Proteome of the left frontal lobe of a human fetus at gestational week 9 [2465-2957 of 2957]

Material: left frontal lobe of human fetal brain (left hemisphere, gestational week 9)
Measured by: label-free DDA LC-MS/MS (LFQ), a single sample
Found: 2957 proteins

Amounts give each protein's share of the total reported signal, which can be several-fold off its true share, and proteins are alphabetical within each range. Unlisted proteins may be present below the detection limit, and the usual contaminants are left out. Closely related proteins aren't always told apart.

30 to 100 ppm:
symbol	protein
ACOT13	Acyl-coenzyme A thioesterase 13
ACTL6B	Actin-like protein 6B
ACTR10	Actin-related protein 10
ADCY9	Adenylate cyclase type 9
AKAP8L	A-kinase anchor protein 8-like
AMPD2	AMP deaminase 2
ASF1A	Histone chaperone ASF1A
ATP6AP1	V-type proton ATPase subunit S1
ATP6V1C1	V-type proton ATPase subunit C 1
BPNT2	Golgi-resident adenosine 3',5'-bisphosphate 3'-phosphatase
CDK5RAP3	CDK5 regulatory subunit-associated protein 3
CEP41	Centrosomal protein of 41 kDa
CNPY3	Protein canopy homolog 3
COASY	Bifunctional coenzyme A synthase
COQ9	Ubiquinone biosynthesis protein COQ9, mitochondrial
CPSF2	Cleavage and polyadenylation specificity factor subunit 2
CSTF3	Cleavage stimulation factor subunit 3
CTR9	RNA polymerase-associated protein CTR9 homolog
DCAF16	DDB1- and CUL4-associated factor 16
DDX18	ATP-dependent RNA helicase DDX18
DIP2B	Disco-interacting protein 2 homolog B
DLG3	Disks large homolog 3
DPF2	Zinc finger protein ubi-d4
EBNA1BP2	Probable rRNA-processing protein EBP2
EPB41L5	Band 4.1-like protein 5
EPN2	Epsin-2
EXOSC6	Exosome complex component MTR3
GDAP1L1	Ganglioside-induced differentiation-associated protein 1-like 1
GLDC	Glycine dehydrogenase (decarboxylating), mitochondrial
HECW1	E3 ubiquitin-protein ligase HECW1
HTATSF1	17S U2 SnRNP complex component HTATSF1
IGFBPL1	Insulin-like growth factor-binding protein-like 1
ITGB8	Integrin beta-8
KIF11	Kinesin-like protein KIF11
LAMTOR2	Ragulator complex protein LAMTOR2
LYAR	Cell growth-regulating nucleolar protein
MRPL37	Large ribosomal subunit protein mL37
NAGA	Alpha-N-acetylgalactosaminidase
NAMPT	Nicotinamide phosphoribosyltransferase
NOL4L	Nucleolar protein 4-like
NPLOC4	Nuclear protein localization protein 4 homolog
NRBP1	Nuclear receptor-binding protein
NUP160	Nuclear pore complex protein Nup160
OPCML	Opioid-binding protein/cell adhesion molecule
PALLD	Palladin
PCIF1	mRNA (2'-O-methyladenosine-N(6)-)-methyltransferase
PDLIM3	PDZ and LIM domain protein 3
PLPPR3	Phospholipid phosphatase-related protein type 3
POLD2	DNA polymerase delta subunit 2
POLR2I	DNA-directed RNA polymerase II subunit RPB9
PTBP3	Polypyrimidine tract-binding protein 3
RAB23	Ras-related protein Rab-23
RAB5A	Ras-related protein Rab-5A
RNF214	RING finger protein 214
SCYL2	SCY1-like protein 2
SMAP1	Stromal membrane-associated protein 1
SMCHD1	Structural maintenance of chromosomes flexible hinge domain-containing protein 1
SNAP23	Synaptosomal-associated protein 23
STAU2	Double-stranded RNA-binding protein Staufen homolog 2
STRIP1	Striatin-interacting protein 1
TBCC	Tubulin-specific chaperone C
THOC1	THO complex subunit 1
TOR1AIP1	Torsin-1A-interacting protein 1
TPM1	Tropomyosin alpha-1 chain
TRMT1	tRNA (guanine(26)-N(2))-dimethyltransferase
TTC1	Tetratricopeptide repeat protein 1
TXLNA	Alpha-taxilin
UBE2O	(E3-independent) E2 ubiquitin-conjugating enzyme
UBE2Z	Ubiquitin-conjugating enzyme E2 Z
UBFD1	Ubiquitin domain-containing protein UBFD1
UFC1	Ubiquitin-fold modifier-conjugating enzyme 1
UNK	RING finger protein unkempt homolog
USP11	Ubiquitin carboxyl-terminal hydrolase 11
VAT1L	Synaptic vesicle membrane protein VAT-1 homolog-like
WDR37	WD repeat-containing protein 37
ZMYM2	Zinc finger MYM-type protein 2

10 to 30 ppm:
gene	name
AAR2	Protein AAR2 homolog
AARSD1	Alanyl-tRNA editing protein Aarsd1
ABRACL	Costars family protein ABRACL
ACAA1	3-ketoacyl-CoA thiolase, peroxisomal
ACOT1/ACOT2	Acyl-coenzyme A thioesterase 1
ACOT9	Acyl-coenzyme A thioesterase 9, mitochondrial
ACOX1	Peroxisomal acyl-coenzyme A oxidase 1
ACP2	Lysosomal acid phosphatase
ADGRG1	Adhesion G-protein coupled receptor G1
AFG2A	ATPase family gene 2 protein homolog A
AGO2	Protein argonaute-2
AGPAT1	1-acyl-sn-glycerol-3-phosphate acyltransferase alpha
AGTPBP1	Cytosolic carboxypeptidase 1
AHCTF1	Protein ELYS
AHCYL2	Adenosylhomocysteinase 3
AKAP9	A-kinase anchor protein 9
ANAPC7	Anaphase-promoting complex subunit 7
ANK3	Ankyrin-3
ANKHD1	Ankyrin repeat and KH domain-containing protein 1
ANKMY2	Ankyrin repeat and MYND domain-containing protein 2
ANKRD28	Serine/threonine-protein phosphatase 6 regulatory ankyrin repeat subunit A
ANXA11	Annexin A11
AP3B2	AP-3 complex subunit beta-2
AP3M2	AP-3 complex subunit mu-2
APBB1	Amyloid beta precursor protein binding family B member 1
APPL2	DCC-interacting protein 13-beta
ARFGEF1	Brefeldin A-inhibited guanine nucleotide-exchange protein 1
ARHGAP21	Rho GTPase-activating protein 21
ARIH2	E3 ubiquitin-protein ligase ARIH2
ARL15	ADP-ribosylation factor-like protein 15
ARPC1B	Actin-related protein 2/3 complex subunit 1B
AS3MT	Arsenite methyltransferase
ASPSCR1	Tether containing UBX domain for GLUT4
ATF7IP	Activating transcription factor 7-interacting protein 1
ATL2	Atlastin-2
ATP13A1	Endoplasmic reticulum transmembrane helix translocase
ATP1A2	Sodium/potassium-transporting ATPase subunit alpha-2
ATP2B1	Plasma membrane calcium-transporting ATPase 1
ATP2B2	Plasma membrane calcium-transporting ATPase 2
ATP5MF	ATP synthase F(0) complex subunit f, mitochondrial
ATP9A	Probable phospholipid-transporting ATPase IIA
BAG1	BAG family molecular chaperone regulator 1
BAG5	BAG family molecular chaperone regulator 5
BAZ1A	Bromodomain adjacent to zinc finger domain protein 1A
BCAT1	Branched-chain-amino-acid aminotransferase, cytosolic
BCR	Breakpoint cluster region protein
BOD1L1/BOD1	Biorientation of chromosomes in cell division protein 1-like 1
BPGM	Bisphosphoglycerate mutase
BRAT1	Integrator complex assembly factor BRAT1
BRD4	Bromodomain-containing protein 4
BYSL	Bystin
C19orf25	UPF0449 protein C19orf25
C2CD5	C2 domain-containing protein 5
C3	Complement C3
CADM2	Cell adhesion molecule 2
CAMK2G	Calcium/calmodulin-dependent protein kinase type II subunit gamma
CBL	E3 ubiquitin-protein ligase CBL
CDC42BPB	Serine/threonine-protein kinase MRCK beta
CDCA7L	Cell division cycle-associated 7-like protein
CDK5	Cyclin-dependent kinase 5
CDK6	Cyclin-dependent kinase 6
CDKN1B	Cyclin-dependent kinase inhibitor 1B
CDKN2AIPNL	CDKN2AIP N-terminal-like protein
CDON	Cell adhesion molecule-related/down-regulated by oncogenes
CHEK1	Serine/threonine-protein kinase Chk1
CHID1	Chitinase domain-containing protein 1
CHMP7	Charged multivesicular body protein 7
CIAO1	Probable cytosolic iron-sulfur protein assembly protein CIAO1
CIZ1	Cip1-interacting zinc finger protein
CLPTM1	Putative lipid scramblase CLPTM1
CMIP	C-Maf-inducing protein
CNOT9	CCR4-NOT transcription complex subunit 9
COL12A1	Collagen alpha-1(XII) chain
COMMD10	COMM domain-containing protein 10
CPNE1	Copine-1
CPPED1	Serine/threonine-protein phosphatase CPPED1
CPT2	Carnitine O-palmitoyltransferase 2, mitochondrial
CSNK1A1	Casein kinase I isoform alpha
CSPG4	Chondroitin sulfate proteoglycan 4
CTDSPL2	CTD small phosphatase-like protein 2
CTNNBL1	Beta-catenin-like protein 1
CUL4A	Cullin-4A
CUX1	Protein CASP
CYTH2/CYTH1/CYTH3	Cytohesin-2
DARS2	Aspartate--tRNA ligase, mitochondrial
DCAF1	DDB1- and CUL4-associated factor 1
DCP1A	mRNA-decapping enzyme 1A
DCPS	m7GpppX diphosphatase
DDI2	Protein DDI1 homolog 2
DDX47	Probable ATP-dependent RNA helicase DDX47
DDX50	ATP-dependent RNA helicase DDX50
DHRS7	Dehydrogenase/reductase SDR family member 7
DHTKD1	2-oxoadipate dehydrogenase complex component E1
DHX16	Pre-mRNA-splicing factor ATP-dependent RNA helicase DHX16
DHX38	Pre-mRNA-splicing factor ATP-dependent RNA helicase PRP16
DIS3	Exosome complex exonuclease RRP44
DLG2	Disks large homolog 2
DLG5	Disks large homolog 5
DNMT3A	DNA (cytosine-5)-methyltransferase 3A
DNPEP	Aspartyl aminopeptidase
DPP9	Dipeptidyl peptidase 9
DPY19L3	Protein C-mannosyl-transferase DPY19L3
DST	Dystonin
ECHDC1	Ethylmalonyl-CoA decarboxylase
ECPAS	Proteasome adapter and scaffold protein ECM29
EEA1	Early endosome antigen 1
EFNB3	Ephrin-B3
EHMT1	Histone-lysine N-methyltransferase EHMT1
EIF2B5	Translation initiation factor eIF2B subunit epsilon
EIF4G3	Eukaryotic translation initiation factor 4 gamma 3
EIPR1	EARP and GARP complex-interacting protein 1
EMC2	ER membrane protein complex subunit 2
ENG	Endoglin
EP400	E1A-binding protein p400
EPHA5	Ephrin type-A receptor 5
EPHB2	Ephrin type-B receptor 2
ERBIN	Erbin
EVL	Ena/VASP-like protein
EXOC3	Exocyst complex component 3
EXOC6B	Exocyst complex component 6B
F2	Prothrombin
F8A1	40-kDa huntingtin-associated protein
FADS1	Acyl-CoA (8-3)-desaturase
FAHD2A/FAHD2B	Oxaloacetate tautomerase FAHD2A, mitochondrial
FAM114A2	Protein FAM114A2
FAM168A	Protein FAM168A
FANCI	Fanconi anemia group I protein
FAT4	Protocadherin Fat 4
FBXO7	F-box only protein 7
FIBP	Acidic fibroblast growth factor intracellular-binding protein
FKBP15	FK506-binding protein 15
FKBP5	Peptidyl-prolyl cis-trans isomerase FKBP5
FLAD1	FAD synthase
FLNC	Filamin-C
FN3KRP	Ketosamine-3-kinase
GAK	Cyclin-G-associated kinase
GALC	Galactocerebrosidase
GALE	UDP-glucose 4-epimerase
GAPVD1	GTPase-activating protein and VPS9 domain-containing protein 1
GBF1	Golgi-specific brefeldin A-resistance guanine nucleotide exchange factor 1
GCLC	Glutamate--cysteine ligase catalytic subunit
GCLM	Glutamate--cysteine ligase regulatory subunit
GDPD1	Lysophospholipase D GDPD1
GINS1	DNA replication complex GINS protein PSF1
GINS3	DNA replication complex GINS protein PSF3
GIT2	ARF GTPase-activating protein GIT2
GLTP	Glycolipid transfer protein
GPC6	Glypican-6
GPKOW	G-patch domain and KOW motifs-containing protein
GRIP1	Glutamate receptor-interacting protein 1
GSDME	Gasdermin-E
GTF3C1	General transcription factor 3C polypeptide 1
GTF3C4	General transcription factor 3C polypeptide 4
HDHD5	Haloacid dehalogenase-like hydrolase domain-containing 5
HECTD1	E3 ubiquitin-protein ligase HECTD1
HECTD3	E3 ubiquitin-protein ligase HECTD3
HECTD4	Probable E3 ubiquitin-protein ligase HECTD4
HGH1	Protein HGH1 homolog
HIF1AN	Hypoxia-inducible factor 1-alpha inhibitor
HIRIP3	HIRA-interacting protein 3
HMOX2	Heme oxygenase 2
HOOK3	Protein Hook homolog 3
HS2ST1	Heparan sulfate 2-O-sulfotransferase 1
HSDL2	Hydroxysteroid dehydrogenase-like protein 2
HTRA2	Serine protease HTRA2, mitochondrial
IDH3G	Isocitrate dehydrogenase [NAD] subunit gamma, mitochondrial
IFIT5	Interferon-induced protein with tetratricopeptide repeats 5
IGF2R	Cation-independent mannose-6-phosphate receptor
IGSF3	Immunoglobulin superfamily member 3
INPP4A	Inositol polyphosphate-4-phosphatase type I A
INTS7	Integrator complex subunit 7
IRF2BP1	Interferon regulatory factor 2-binding protein 1
ISLR2	Immunoglobulin superfamily containing leucine-rich repeat protein 2
ITFG1	T-cell immunomodulatory protein
ITIH1	Inter-alpha-trypsin inhibitor heavy chain H1
KAZN	Kazrin
KIDINS220	Kinase D-interacting substrate of 220 kDa
KIF3A	Kinesin-like protein KIF3A
KIT	Mast/stem cell growth factor receptor Kit
KNTC1	Kinetochore-associated protein 1
LAMA4	Laminin subunit alpha-4
LARP7	La-related protein 7
LEMD3	Inner nuclear membrane protein Man1
LEO1	RNA polymerase-associated protein LEO1
LRPAP1	Alpha-2-macroglobulin receptor-associated protein
LRRC20	Leucine-rich repeat-containing protein 20
LRWD1	Leucine-rich repeat and WD repeat-containing protein 1
LZTS1	Leucine zipper putative tumor suppressor 1
MAPK8	Mitogen-activated protein kinase 8
MARK2	Serine/threonine-protein kinase MARK2
MBP	Myelin basic protein
MCCC2	Methylcrotonoyl-CoA carboxylase beta chain, mitochondrial
MED16	Mediator of RNA polymerase II transcription subunit 16
MED22	Mediator of RNA polymerase II transcription subunit 22
MED23	Mediator of RNA polymerase II transcription subunit 23
MICU1	Calcium uptake protein 1, mitochondrial
MID1	E3 ubiquitin-protein ligase Midline-1
MOGS	Mannosyl-oligosaccharide glucosidase
MOV10	Helicase MOV-10
MPI	Mannose-6-phosphate isomerase
MRPL1	Large ribosomal subunit protein uL1m
MRPL38	Large ribosomal subunit protein mL38
MRPL49	Large ribosomal subunit protein mL49
MRPS27	Small ribosomal subunit protein mS27
MRPS31	Small ribosomal subunit protein mS31
MRPS7	Small ribosomal subunit protein uS7m
MTOR	Serine/threonine-protein kinase mTOR
MVB12B	Multivesicular body subunit 12B
MYBBP1A	Myb-binding protein 1A
MYO9B	Unconventional myosin-IXb
MYT1	Myelin transcription factor 1
NAA30	N-alpha-acetyltransferase 30
NACC1	Nucleus accumbens-associated protein 1
NAPG	Gamma-soluble NSF attachment protein
NCAM2	Neural cell adhesion molecule 2
NCK1	SH2/SH3 adapter protein NCK1
NCK2	Cytoplasmic protein NCK2
NDC1	Nucleoporin NDC1
NDUFB8	NADH dehydrogenase [ubiquinone] 1 beta subcomplex subunit 8, mitochondrial
NECAP1	Adaptin ear-binding coat-associated protein 1
NELL2	Protein kinase C-binding protein NELL2
NEMF	Ribosome quality control complex subunit NEMF
NEO1	Neogenin
NIBAN2	Protein Niban 2
NSD2	Histone-lysine N-methyltransferase NSD2
NSUN2	RNA cytosine C(5)-methyltransferase NSUN2
NUDCD3	NudC domain-containing protein 3
NUFIP2	FMR1-interacting protein NUFIP2
NUP107	Nuclear pore complex protein Nup107
NUSAP1	Nucleolar and spindle-associated protein 1
OGFR	Opioid growth factor receptor
OLFML3	Olfactomedin-like protein 3
OPTN	Optineurin
OSBPL11	Oxysterol-binding protein-related protein 11
OTULIN	Ubiquitin thioesterase otulin
PACSIN2	Protein kinase C and casein kinase substrate in neurons protein 2
PAG1	Phosphoprotein associated with glycosphingolipid-enriched microdomains 1
PCM1	Pericentriolar material 1 protein
PCYT1A	Choline-phosphate cytidylyltransferase A
PDE2A	cGMP-dependent 3',5'-cyclic phosphodiesterase
PELO	Protein pelota homolog
PES1	Pescadillo homolog
PHF14	PHD finger protein 14
PITPNC1	Cytoplasmic phosphatidylinositol transfer protein 1
PKD1	Polycystin-1
PKN1	Serine/threonine-protein kinase N1
PKN2	Serine/threonine-protein kinase N2
PLOD3	Multifunctional procollagen lysine hydroxylase and glycosyltransferase LH3
PMF1	Polyamine-modulated factor 1
POLR1C	DNA-directed RNA polymerases I and III subunit RPAC1
POLR2D	DNA-directed RNA polymerase II subunit RPB4
PPP1R18	Phostensin
PPP4R1	Serine/threonine-protein phosphatase 4 regulatory subunit 1
PRCP	Lysosomal Pro-X carboxypeptidase
PREB	Guanine nucleotide-exchange factor SEC12
PREX1	Phosphatidylinositol 3,4,5-trisphosphate-dependent Rac exchanger 1 protein
PRIM1	DNA primase small subunit
PRIM2	DNA primase large subunit
PRKAA1	5'-AMP-activated protein kinase catalytic subunit alpha-1
PRKCI	Protein kinase C iota type
PRKD1/PRKD3	Serine/threonine-protein kinase D1
PRPF38B	Pre-mRNA-splicing factor 38B
PRUNE1	Exopolyphosphatase PRUNE1
PSME2	Proteasome activator complex subunit 2
PTCD3	Small ribosomal subunit protein mS39
PTK2	Focal adhesion kinase 1
PTPRA	Receptor-type tyrosine-protein phosphatase alpha
PTRH2	Peptidyl-tRNA hydrolase 2, mitochondrial
PURB	Transcriptional regulator protein Pur-beta
PUS7	Pseudouridylate synthase 7 homolog
PWP2	Periodic tryptophan protein 2 homolog
QNG1	Queuosine 5'-phosphate N-glycosylase/hydrolase
RAB12	Ras-related protein Rab-12
RAB9A	Ras-related protein Rab-9A
RABGGTA	Geranylgeranyl transferase type-2 subunit alpha
RABL3	Rab-like protein 3
RABL6	Rab-like protein 6
RALB	Ras-related protein Ral-B
RANBP9	Ran-binding protein 9
RASA1	Ras GTPase-activating protein 1
RASSF2	Ras association domain-containing protein 2
RBM15	RNA-binding protein 15
RBM15B	Putative RNA-binding protein 15B
RBM28	RNA-binding protein 28
RBSN	Rabenosyn-5
RCOR1/RCOR3	REST corepressor 1
RIF1	Telomere-associated protein RIF1
RNF114	E3 ubiquitin-protein ligase RNF114
RP2	Protein XRP2
RRAGD	Ras-related GTP-binding protein D
RSRC2	Arginine/serine-rich coiled-coil protein 2
RSU1	Ras suppressor protein 1
SAMHD1	Deoxynucleoside triphosphate triphosphohydrolase SAMHD1
SAMM50	Sorting and assembly machinery component 50 homolog
SCD5	Stearoyl-CoA desaturase 5
SEC11A	Signal peptidase complex catalytic subunit SEC11A
SEC23B	Protein transport protein Sec23B
SEC24A	Protein transport protein Sec24A
SEC24B	Protein transport protein Sec24B
SEC63	Translocation protein SEC63 homolog
SELENBP1	Methanethiol oxidase
SEPTIN10	Septin-10
SERPIND1	Heparin cofactor 2
SERPINE2	Glia-derived nexin
SESTD1	SEC14 domain and spectrin repeat-containing protein 1
SFXN5	Sideroflexin-5
SH3PXD2B	SH3 and PX domain-containing protein 2B
SKIC3	Superkiller complex protein 3
SLC12A2	Solute carrier family 12 member 2
SLC1A4	Neutral amino acid transporter A
SLC4A1	Band 3 anion transport protein
SLU7	Pre-mRNA-splicing factor SLU7
SMAD2	Mothers against decapentaplegic homolog 2
SNAP29	Synaptosomal-associated protein 29
SNAPIN	SNARE-associated protein Snapin
SOS1/SOS2	Son of sevenless homolog 1
SP1	Transcription factor Sp1
SPC25	Kinetochore protein Spc25
SQLE	Squalene monooxygenase
SRCIN1	SRC kinase signaling inhibitor 1
SRSF5	Serine/arginine-rich splicing factor 5
SSU72	RNA polymerase II subunit A C-terminal domain phosphatase SSU72
STK24	Serine/threonine-protein kinase 24
STK4	Serine/threonine-protein kinase 4
STRBP	Spermatid perinuclear RNA-binding protein
STX8	Syntaxin-8
SUN1	SUN domain-containing protein 1
SUPT6H	Transcription elongation factor SPT6
SYN1	Synapsin-1
SYNRG	Synergin gamma
TAB1	TGF-beta-activated kinase 1 and MAP3K7-binding protein 1
TARS2	Threonine--tRNA ligase, mitochondrial
TBC1D17	TBC1 domain family member 17
TBCE	Tubulin-specific chaperone E
TBL3	Transducin beta-like protein 3
TBPL1	TATA box-binding protein-like 1
TCAF1	TRPM8 channel-associated factor 1
TCEAL4	Transcription elongation factor A protein-like 4
TENM4	Teneurin-4
TEX10	Testis-expressed protein 10
THOC6	THO complex subunit 6
THUMPD3	tRNA (guanine(6)-N(2))-methyltransferase THUMP3
TOMM34	Mitochondrial import receptor subunit TOM34
TPX2	Targeting protein for Xklp2
TRIO	Triple functional domain protein
TRIP12	E3 ubiquitin-protein ligase TRIP12
TRMT10C	tRNA methyltransferase 10 homolog C
TRMT61A	tRNA (adenine(58)-N(1))-methyltransferase catalytic subunit TRMT61A
TRNT1	CCA tRNA nucleotidyltransferase 1, mitochondrial
TRRAP	Transformation/transcription domain-associated protein
TSPYL5	Testis-specific Y-encoded-like protein 5
TSR1	Pre-rRNA-processing protein TSR1 homolog
TXNDC12	Thioredoxin domain-containing protein 12
UBE2T	Ubiquitin-conjugating enzyme E2 T
UBP1	Upstream-binding protein 1
UBXN4	UBX domain-containing protein 4
UBXN6	UBX domain-containing protein 6
UFL1	E3 UFM1-protein ligase 1
UHRF2	E3 ubiquitin-protein ligase UHRF2
USP3	Ubiquitin carboxyl-terminal hydrolase 3
UTRN	Utrophin
VAV2	Guanine nucleotide exchange factor VAV2
VPS18	Vacuolar protein sorting-associated protein 18 homolog
VPS33B	Vacuolar protein sorting-associated protein 33B
VPS37B	Vacuolar protein sorting-associated protein 37B
VPS50	Syndetin
VWF	von Willebrand factor
WASH3P/WASH2P/WASHC1/…	Putative WAS protein family homolog 3
WASHC2C/WASHC2A	WASH complex subunit 2C
WASHC4	WASH complex subunit 4
WASHC5	WASH complex subunit 5
WDHD1	WD repeat and HMG-box DNA-binding protein 1
WDR11	WD repeat-containing protein 11
WDR3	WD repeat-containing protein 3
WDR33	pre-mRNA 3' end processing protein WDR33
WDR41	WD repeat-containing protein 41
WDR7	WD repeat-containing protein 7
WDR70	WD repeat-containing protein 70
WIZ	Protein Wiz
WNK1	Serine/threonine-protein kinase WNK1
WNK2	Serine/threonine-protein kinase WNK2
XPR1	Solute carrier family 53 member 1
YAP1	Transcriptional coactivator YAP1
YARS2	Tyrosine--tRNA ligase, mitochondrial
ZC3HC1	Zinc finger C3HC-type protein 1
ZMIZ2/ZMIZ1	Zinc finger MIZ domain-containing protein 2
ZMYM4	Zinc finger MYM-type protein 4
ZNF148	Zinc finger protein 148
ZNF362	Zinc finger protein 362
ZPR1	Zinc finger protein ZPR1

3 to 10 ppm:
gene_name	protein
ARSB	Arylsulfatase B
CAND2	Cullin-associated NEDD8-dissociated protein 2
CDAN1	Codanin-1
DERL1	Derlin-1
DHX8	ATP-dependent RNA helicase DHX8
DIP2C	Disco-interacting protein 2 homolog C
DOHH	Deoxyhypusine hydroxylase
ELP4	Elongator complex protein 4
EPS15	Epidermal growth factor receptor substrate 15
KCTD15	BTB/POZ domain-containing protein KCTD15
LPGAT1	Acyl-CoA:lysophosphatidylglycerol acyltransferase 1
MTFR1L	Mitochondrial fission regulator 1-like
MYOF	Myoferlin
NAA25	N-alpha-acetyltransferase 25, NatB auxiliary subunit
ORC4	Origin recognition complex subunit 4
PALMD	Palmdelphin
PANX1	Pannexin-1
PIK3C3	Phosphatidylinositol 3-kinase catalytic subunit type 3
PPIL2	RING-type E3 ubiquitin-protein ligase PPIL2
PREPL	Prolyl endopeptidase-like
RAPGEF2	Rap guanine nucleotide exchange factor 2
RBM27	RNA-binding protein 27
RPAP1	RNA polymerase II-associated protein 1
RTCA	RNA 3'-terminal phosphate cyclase
SDHC	Succinate dehydrogenase cytochrome b560 subunit, mitochondrial
SPR	Sepiapterin reductase

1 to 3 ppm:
symbol	protein_name
GUCY1B1	Guanylate cyclase soluble subunit beta-1